Os02g0714600, Ribose-phosphate pyrophosphokinase 4 in Oryza sativa

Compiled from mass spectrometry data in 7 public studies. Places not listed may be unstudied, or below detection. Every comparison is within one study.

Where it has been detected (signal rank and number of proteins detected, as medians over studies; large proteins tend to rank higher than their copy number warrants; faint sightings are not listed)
cultured cells	rank 230 of 1900 (1 study)
seedling	rank 1000 of 4200 (1 study)
shoot	rank 1100 of 4300 (1 study)
shoot (Oryza sativa with Rhizoctonia solani)	rank 1200 of 4300 (1 study)
leaf	rank 1600 of 6800 (4 studies, 1400 to 2800)
leaf (Oryza sativa with Magnaporthe oryzae)	rank 1100 of 2300 (1 study)
seed	rank 2800 of 6000 (1 study)

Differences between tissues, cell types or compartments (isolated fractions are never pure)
seed vs leaf, in Oryza sativa: 2× lower (n=3)